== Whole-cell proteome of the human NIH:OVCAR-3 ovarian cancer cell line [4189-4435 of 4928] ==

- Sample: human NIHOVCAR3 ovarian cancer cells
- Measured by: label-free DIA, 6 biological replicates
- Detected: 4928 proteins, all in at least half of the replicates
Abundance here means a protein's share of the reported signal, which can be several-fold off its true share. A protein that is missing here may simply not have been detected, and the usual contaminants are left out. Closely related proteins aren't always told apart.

- PRIM1 DNA primase small subunit — 13 ppm
- FAT2 Protocadherin Fat 2 — 13 ppm
- ISCU Iron-sulfur cluster assembly enzyme ISCU — 13 ppm
- PUM2 Pumilio homolog 2 — 13 ppm
- KLC4 Kinesin light chain 4 — 13 ppm
- TMA7 Translation machinery-associated protein 7 — 13 ppm
- S100A16 Protein S100-A16 — 13 ppm
- INPP5F Phosphatidylinositide phosphatase SAC2 — 13 ppm
- SVIL Supervillin — 13 ppm
- SLC25A17 Peroxisomal membrane protein PMP34 — 13 ppm, found in 5 of 6
- RASA2 Ras GTPase-activating protein 2 — 13 ppm, found in 4 of 6
- RIF1 Telomere-associated protein RIF1 — 13 ppm
- FBXO4 F-box only protein 4 — 13 ppm, found in 5 of 6
- BRD1 Bromodomain-containing protein 1 — 13 ppm, found in 5 of 6
- SORL1 Sortilin-related receptor — 13 ppm
- TSPYL1 Testis-specific Y-encoded-like protein 1 — 13 ppm
- ARHGEF7 Rho guanine nucleotide exchange factor 7 — 13 ppm
- BRK1 Protein BRICK1 — 12 ppm, found in 3 of 6
- SMC6 Structural maintenance of chromosomes protein 6 — 12 ppm
- BAG1 BAG family molecular chaperone regulator 1 — 12 ppm, found in 5 of 6
- RALBP1 RalA-binding protein 1 — 12 ppm
- TRMT1 tRNA (guanine(26)-N(2))-dimethyltransferase — 12 ppm, found in 5 of 6
- CHMP2B Charged multivesicular body protein 2b — 12 ppm, found in 3 of 6
- ZFP91 E3 ubiquitin-protein ligase ZFP91 — 12 ppm
- MPDZ Multiple PDZ domain protein — 12 ppm, found in 4 of 6
- CDC42EP4 Cdc42 effector protein 4 — 12 ppm
- RIOK3 Serine/threonine-protein kinase RIO3 — 12 ppm
- ISCA1 Iron-sulfur cluster assembly 1 homolog, mitochondrial — 12 ppm, found in 4 of 6
- PLEKHA2 Pleckstrin homology domain-containing family A member 2 — 12 ppm
- AMIGO2 Amphoterin-induced protein 2 — 12 ppm, found in 4 of 6
- SQOR Sulfide:quinone oxidoreductase, mitochondrial — 12 ppm, found in 5 of 6
- EDRF1 Erythroid differentiation-related factor 1 — 12 ppm, found in 3 of 6
- ANKMY2 Ankyrin repeat and MYND domain-containing protein 2 — 12 ppm, found in 5 of 6
- EFNB1 Ephrin-B1 — 12 ppm
- UAP1L1 UDP-N-acetylhexosamine pyrophosphorylase-like protein 1 — 12 ppm, found in 3 of 6
- ARID1A AT-rich interactive domain-containing protein 1A — 12 ppm
- PIP5K1A Phosphatidylinositol 4-phosphate 5-kinase type-1 alpha — 12 ppm
- RRAS2 Ras-related protein R-Ras2 — 12 ppm
- LRCH2 Leucine-rich repeat and calponin homology domain-containing protein 2 — 12 ppm
- THAP11 THAP domain-containing protein 11 — 12 ppm, found in 4 of 6
- ARAF Serine/threonine-protein kinase A-Raf — 12 ppm, found in 5 of 6
- DNAJB2 DnaJ homolog subfamily B member 2 — 12 ppm
- IREB2 Iron-responsive element-binding protein 2 — 12 ppm
- CKAP2 Cytoskeleton-associated protein 2 — 12 ppm
- INTS2 Integrator complex subunit 2 — 12 ppm
- RYBP RING1 and YY1-binding protein — 12 ppm
- HOMER3 Homer protein homolog 3 — 12 ppm
- CPAP Centrosomal P4.1-associated protein — 12 ppm, found in 4 of 6
- CTTNBP2NL CTTNBP2 N-terminal-like protein — 12 ppm
- COG3 Conserved oligomeric Golgi complex subunit 3 — 12 ppm
- CTU2 Cytoplasmic tRNA 2-thiolation protein 2 — 12 ppm
- HEATR3 HEAT repeat-containing protein 3 — 12 ppm
- PNPLA2 Patatin-like phospholipase domain-containing protein 2 — 12 ppm, found in 4 of 6
- RAB8A Ras-related protein Rab-8A — 12 ppm
- SHPK Sedoheptulokinase — 12 ppm
- PRORP Mitochondrial ribonuclease P catalytic subunit — 12 ppm
- SMAD2 Mothers against decapentaplegic homolog 2 — 12 ppm
- CEBPB CCAAT/enhancer-binding protein beta — 12 ppm
- COMMD9 COMM domain-containing protein 9 — 12 ppm
- TRIM26 Tripartite motif-containing protein 26 — 12 ppm
- GPAT4 Glycerol-3-phosphate acyltransferase 4 — 12 ppm
- TJAP1 Tight junction-associated protein 1 — 12 ppm
- RPP40 Ribonuclease P protein subunit p40 — 12 ppm
- MDK Midkine — 12 ppm
- DCP1A mRNA-decapping enzyme 1A — 12 ppm
- AKT1S1 Proline-rich AKT1 substrate 1 — 12 ppm, found in 5 of 6
- APPL2 DCC-interacting protein 13-beta — 12 ppm, found in 4 of 6
- FASTKD5 FAST kinase domain-containing protein 5, mitochondrial — 12 ppm, found in 4 of 6
- CHAF1B Chromatin assembly factor 1 subunit B — 12 ppm
- F8A1 40-kDa huntingtin-associated protein — 12 ppm
- GPC1 Glypican-1 — 12 ppm, found in 4 of 6
- NUDT14 Uridine diphosphate glucose pyrophosphatase NUDT14 — 12 ppm, found in 4 of 6
- DAP Death-associated protein 1 — 12 ppm
- LONP2 Lon protease homolog 2, peroxisomal — 12 ppm
- NFXL1 NF-X1-type zinc finger protein NFXL1 — 12 ppm
- ORC2 Origin recognition complex subunit 2 — 12 ppm, found in 3 of 6
- ITGA5 Integrin alpha-5 — 12 ppm
- RMND1 Required for meiotic nuclear division protein 1 homolog — 12 ppm
- SLC16A3 Monocarboxylate transporter 4 — 12 ppm
- FTH1 Ferritin heavy chain — 11 ppm
- DSCC1 Sister chromatid cohesion protein DCC1 — 11 ppm
- IRAK1 Interleukin-1 receptor-associated kinase 1 — 11 ppm, found in 5 of 6
- PUS7L Pseudouridylate synthase PUS7L — 11 ppm
- ASCC1 Activating signal cointegrator 1 complex subunit 1 — 11 ppm
- CEP44 Centrosomal protein of 44 kDa — 11 ppm
- VPS13A Intermembrane lipid transfer protein VPS13A — 11 ppm, found in 4 of 6
- GATD1 Glutamine amidotransferase-like class 1 domain-containing protein 1 — 11 ppm
- NOP10 H/ACA ribonucleoprotein complex subunit 3 — 11 ppm
- TRIOBP TRIO and F-actin-binding protein — 11 ppm
- CUL7 Cullin-7 — 11 ppm
- CLN6 Ceroid-lipofuscinosis neuronal protein 6 — 11 ppm, found in 3 of 6
- MICALL2 MICAL-like protein 2 — 11 ppm
- SERPINB8 Serpin B8 — 11 ppm
- USP13 Ubiquitin carboxyl-terminal hydrolase 13 — 11 ppm
- UBL7 Ubiquitin-like protein 7 — 11 ppm
- ZNF629 Zinc finger protein 629 — 11 ppm, found in 5 of 6
- MYO10 Unconventional myosin-X — 11 ppm
- COG4 Conserved oligomeric Golgi complex subunit 4 — 11 ppm, found in 4 of 6
- VIRMA Protein virilizer homolog — 11 ppm, found in 4 of 6
- NUCKS1 Nuclear ubiquitous casein and cyclin-dependent kinase substrate 1 — 11 ppm
- PEF1 Peflin — 11 ppm, found in 3 of 6
- PIK3R2 Phosphatidylinositol 3-kinase regulatory subunit beta — 11 ppm, found in 3 of 6
- ZNF687 Zinc finger protein 687 — 11 ppm, found in 5 of 6
- COX7A2L Cytochrome c oxidase subunit 7A2-like, mitochondrial — 11 ppm, found in 4 of 6
- GCC1 GRIP and coiled-coil domain-containing protein 1 — 11 ppm, found in 4 of 6
- HERC2 E3 ubiquitin-protein ligase HERC2 — 11 ppm
- YPEL5 Protein yippee-like 5 — 11 ppm
- ITSN2 Intersectin-2 — 11 ppm, found in 5 of 6
- SHCBP1 SHC SH2 domain-binding protein 1 — 11 ppm, found in 4 of 6
- CAMK2D Calcium/calmodulin-dependent protein kinase type II subunit delta — 11 ppm, found in 3 of 6
- TMT1A Thiol S-methyltransferase TMT1A — 11 ppm, found in 4 of 6
- DSN1 Kinetochore-associated protein DSN1 homolog — 11 ppm, found in 4 of 6
- KANK2 KN motif and ankyrin repeat domain-containing protein 2 — 11 ppm, found in 4 of 6
- RAB24 Ras-related protein Rab-24 — 11 ppm, found in 5 of 6
- CEND1 Cell cycle exit and neuronal differentiation protein 1 — 11 ppm
- GLE1 mRNA export factor GLE1 — 11 ppm, found in 5 of 6
- MROH1 Maestro heat-like repeat-containing protein family member 1 — 11 ppm, found in 5 of 6
- MYO5B Unconventional myosin-Vb — 11 ppm
- COMMD7 COMM domain-containing protein 7 — 11 ppm
- TRMT1L tRNA (guanine(27)-N(2))-dimethyltransferase — 11 ppm
- SLC35E1 Solute carrier family 35 member E1 — 11 ppm
- BAK1 Bcl-2 homologous antagonist/killer — 11 ppm, found in 4 of 6
- CRY1 Cryptochrome-1 — 11 ppm, found in 5 of 6
- TBC1D10A TBC1 domain family member 10A — 11 ppm
- PRRC2B Protein PRRC2B — 11 ppm
- TMEM132A Transmembrane protein 132A — 11 ppm, found in 5 of 6
- EXOC6 Exocyst complex component 6 — 11 ppm
- CEP55 Centrosomal protein of 55 kDa — 11 ppm, found in 4 of 6
- SUMF1 Formylglycine-generating enzyme — 11 ppm
- POLR3F DNA-directed RNA polymerase III subunit RPC6 — 11 ppm, found in 3 of 6
- HEATR5B HEAT repeat-containing protein 5B — 11 ppm
- ANKHD1 Ankyrin repeat and KH domain-containing protein 1 — 11 ppm
- TSC2 Tuberin — 11 ppm
- TFCP2 Alpha-globin transcription factor CP2 — 11 ppm
- CFDP1 Craniofacial development protein 1 — 11 ppm
- ITPR2 Inositol 1,4,5-trisphosphate-gated calcium channel ITPR2 — 11 ppm
- PATL1 Protein PAT1 homolog 1 — 11 ppm, found in 4 of 6
- PPP3R1 Calcineurin subunit B type 1 — 11 ppm
- ACBD6 Acyl-CoA-binding domain-containing protein 6 — 11 ppm
- UACA Uveal autoantigen with coiled-coil domains and ankyrin repeats — 11 ppm, found in 3 of 6
- PAXBP1 PAX3- and PAX7-binding protein 1 — 11 ppm, found in 5 of 6
- COG5 Conserved oligomeric Golgi complex subunit 5 — 11 ppm
- NAT14 Probable N-acetyltransferase 14 — 11 ppm
- RAPH1 Ras-associated and pleckstrin homology domains-containing protein 1 — 11 ppm, found in 3 of 6
- ACADS Short-chain specific acyl-CoA dehydrogenase, mitochondrial — 11 ppm
- NOL8 Nucleolar protein 8 — 11 ppm, found in 5 of 6
- NDUFB6 NADH dehydrogenase [ubiquinone] 1 beta subcomplex subunit 6 — 11 ppm
- FAM83D Protein FAM83D — 11 ppm
- MRPS21 Small ribosomal subunit protein bS21m — 11 ppm
- CBLL1 E3 ubiquitin-protein ligase Hakai — 11 ppm, found in 5 of 6
- SDE2 Splicing regulator SDE2 — 11 ppm
- NAF1 H/ACA ribonucleoprotein complex non-core subunit NAF1 — 11 ppm
- ATAT1 Alpha-tubulin N-acetyltransferase 1 — 11 ppm
- SIGMAR1 Sigma non-opioid intracellular receptor 1 — 11 ppm
- EPHB2 Ephrin type-B receptor 2 — 11 ppm, found in 4 of 6
- NRCAM Neuronal cell adhesion molecule — 11 ppm
- STX12 Syntaxin-12 — 11 ppm, found in 3 of 6
- RNF126 E3 ubiquitin-protein ligase RNF126 — 11 ppm
- DUS1L tRNA-dihydrouridine(16/17) synthase [NAD(P)(+)]-like — 11 ppm, found in 5 of 6
- CLDN1 Claudin-1 — 11 ppm
- WDR54 WD repeat-containing protein 54 — 11 ppm, found in 4 of 6
- TACC1 Transforming acidic coiled-coil-containing protein 1 — 11 ppm, found in 5 of 6
- SMG1 Serine/threonine-protein kinase SMG1 — 10 ppm
- SARG Specifically androgen-regulated gene protein — 10 ppm
- SLC38A2 Sodium-coupled neutral amino acid symporter 2 — 10 ppm
- SCLY Selenocysteine lyase — 10 ppm
- VPS26C Vacuolar protein sorting-associated protein 26C — 10 ppm
- KIF3A Kinesin-like protein KIF3A — 10 ppm, found in 5 of 6
- USE1 Vesicle transport protein USE1 — 10 ppm, found in 4 of 6
- TM7SF3 Transmembrane 7 superfamily member 3 — 10 ppm, found in 4 of 6
- MORC3 MORC family CW-type zinc finger protein 3 — 10 ppm
- KIF14 Kinesin-like protein KIF14 — 10 ppm, found in 5 of 6
- P3H3 Prolyl 3-hydroxylase 3 — 10 ppm, found in 5 of 6
- NDUFS6 NADH dehydrogenase [ubiquinone] iron-sulfur protein 6, mitochondrial — 10 ppm, found in 5 of 6
- YTHDF1 YTH domain-containing family protein 1 — 10 ppm
- FRMD8 FERM domain-containing protein 8 — 10 ppm
- NT5DC2 5'-nucleotidase domain-containing protein 2 — 10 ppm
- ZNG1B/ZNG1A Zinc-regulated GTPase metalloprotein activator 1B — 10 ppm
- CPS1 Carbamoyl-phosphate synthase [ammonia], mitochondrial — 10 ppm, found in 3 of 6
- MANBA Beta-mannosidase — 10 ppm
- CD59 CD59 glycoprotein — 10 ppm, found in 3 of 6
- ALG1 Chitobiosyldiphosphodolichol beta-mannosyltransferase — 10 ppm, found in 4 of 6
- EPM2AIP1 EPM2A-interacting protein 1 — 10 ppm
- TBPL1 TATA box-binding protein-like 1 — 10 ppm
- CDC42BPA Serine/threonine-protein kinase MRCK alpha — 10 ppm
- POLR2I DNA-directed RNA polymerase II subunit RPB9 — 10 ppm
- ZMYND8 MYND-type zinc finger-containing chromatin reader ZMYND8 — 10 ppm
- MFF Mitochondrial fission factor — 10 ppm, found in 5 of 6
- ATRX Transcriptional regulator ATRX — 10 ppm
- TMEM65 Transmembrane protein 65 — 10 ppm, found in 4 of 6
- OXR1 Oxidation resistance protein 1 — 10 ppm
- AGA N(4)-(beta-N-acetylglucosaminyl)-L-asparaginase — 10 ppm
- SQLE Squalene monooxygenase — 10 ppm
- MVK Mevalonate kinase — 10 ppm, found in 5 of 6
- PROCR Endothelial protein C receptor — 10 ppm, found in 4 of 6
- CEP170B Centrosomal protein of 170 kDa protein B — 10 ppm, found in 5 of 6
- CD81 CD81 antigen — 10 ppm
- CENPF Centromere protein F — 10 ppm
- DERL2 Derlin-2 — 10 ppm, found in 5 of 6
- DUS3L tRNA-dihydrouridine(47) synthase [NAD(P)(+)]-like — 10 ppm
- MFSD1 Lysosomal dipeptide transporter MFSD1 — 10 ppm
- GCFC2 Intron Large complex component GCFC2 — 10 ppm, found in 4 of 6
- TWNK Twinkle mtDNA helicase — 10 ppm, found in 5 of 6
- FBXW9 F-box/WD repeat-containing protein 9 — 10 ppm, found in 5 of 6
- SFSWAP Splicing factor, suppressor of white-apricot homolog — 10 ppm
- BABAM1 BRISC and BRCA1-A complex member 1 — 10 ppm
- MAPKAPK2/MAPKAPK3 MAP kinase-activated protein kinase 2 — 10 ppm
- EPB41 Protein 4.1 — 10 ppm
- SMG9 Nonsense-mediated mRNA decay factor SMG9 — 10 ppm
- SAP30 Histone deacetylase complex subunit SAP30 — 10 ppm, found in 5 of 6
- TSSC4 U5 small nuclear ribonucleoprotein TSSC4 — 10 ppm
- KHNYN Protein KHNYN — 10 ppm, found in 5 of 6
- UGGT2 UDP-glucose:glycoprotein glucosyltransferase 2 — 10 ppm, found in 4 of 6
- TTYH3 Protein tweety homolog 3 — 10 ppm, found in 3 of 6
- SEC61G Protein transport protein Sec61 subunit gamma — 10 ppm
- PNISR Arginine/serine-rich protein PNISR — 10 ppm, found in 5 of 6
- NOM1 Nucleolar MIF4G domain-containing protein 1 — 10 ppm
- BRD8 Bromodomain-containing protein 8 — 10 ppm
- HS1BP3 HCLS1-binding protein 3 — 9.9 ppm, found in 3 of 6
- CLEC3B Tetranectin — 9.9 ppm
- OGFOD3 2-oxoglutarate and iron-dependent oxygenase domain-containing protein 3 — 9.9 ppm
- SRXN1 Sulfiredoxin-1 — 9.9 ppm, found in 3 of 6
- QPCTL Glutaminyl-peptide cyclotransferase-like protein — 9.9 ppm, found in 5 of 6
- RABEP2 Rab GTPase-binding effector protein 2 — 9.8 ppm, found in 3 of 6
- PRR11 Proline-rich protein 11 — 9.8 ppm
- RNF14 E3 ubiquitin-protein ligase RNF14 — 9.8 ppm, found in 4 of 6
- FAM120B Constitutive coactivator of peroxisome proliferator-activated receptor gamma — 9.8 ppm
- SLC39A6 Zinc transporter ZIP6 — 9.8 ppm
- FLYWCH2 FLYWCH family member 2 — 9.7 ppm
- GOLPH3L Golgi phosphoprotein 3-like — 9.7 ppm
- CEP43 Centrosomal protein 43 — 9.7 ppm
- RBM15B Putative RNA-binding protein 15B — 9.7 ppm, found in 5 of 6
- SMURF2 E3 ubiquitin-protein ligase SMURF2 — 9.7 ppm, found in 4 of 6
- EXOSC5 Exosome complex component RRP46 — 9.7 ppm, found in 4 of 6
- RBMX2 RNA-binding motif protein, X-linked 2 — 9.6 ppm, found in 5 of 6
- ARRB1 Beta-arrestin-1 — 9.6 ppm, found in 3 of 6
- NUP58 Nucleoporin p58/p45 — 9.6 ppm
- WASHC1/WASH6P WASH complex subunit 1 — 9.6 ppm
- HAUS4 HAUS augmin-like complex subunit 4 — 9.5 ppm
- GPATCH4 G patch domain-containing protein 4 — 9.5 ppm, found in 5 of 6
- BAZ2A Bromodomain adjacent to zinc finger domain protein 2A — 9.5 ppm, found in 5 of 6
- PPFIA4/PPFIA1 Liprin-alpha-4 — 9.5 ppm
- RNF214 RING finger protein 214 — 9.5 ppm
- ZNHIT6 Box C/D snoRNA protein 1 — 9.5 ppm, found in 3 of 6
- CCNB1 G2/mitotic-specific cyclin-B1 — 9.5 ppm
- SHROOM3 Protein Shroom3 — 9.4 ppm
- LHPP Phospholysine phosphohistidine inorganic pyrophosphate phosphatase — 9.4 ppm, found in 4 of 6